== Metabolites released by Streptococcus thermophilus into a chemically defined medium ==

Streptococcus thermophilus is a lactic acid bacterium best known from yogurt starter cultures. It was grown anaerobically for 20 hours at 37 °C in the chemically defined medium ZMB1, and the cell-free spent medium was compared with uninoculated medium by HILIC LC-MS/MS in positive mode.

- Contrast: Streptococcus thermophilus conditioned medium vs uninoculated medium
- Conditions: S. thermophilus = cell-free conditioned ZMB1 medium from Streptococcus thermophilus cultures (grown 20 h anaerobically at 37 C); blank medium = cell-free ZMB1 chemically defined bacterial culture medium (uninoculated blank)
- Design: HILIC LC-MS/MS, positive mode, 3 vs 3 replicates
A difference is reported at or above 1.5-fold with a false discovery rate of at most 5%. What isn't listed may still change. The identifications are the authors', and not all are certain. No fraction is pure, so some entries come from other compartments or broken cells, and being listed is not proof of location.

Of 29 compounds tested, 1 was higher and none lower in “S. thermophilus” than in “blank medium”.

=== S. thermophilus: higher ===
metabolite	factor	consistent_replicates
Citrulline	4.4-fold	3/3

Citrulline is an intermediate of the arginine deiminase pathway, which many lactic acid bacteria use to break down arginine for ATP and ammonia. Its level in the uninoculated medium varied between replicates, so the size of the increase is approximate.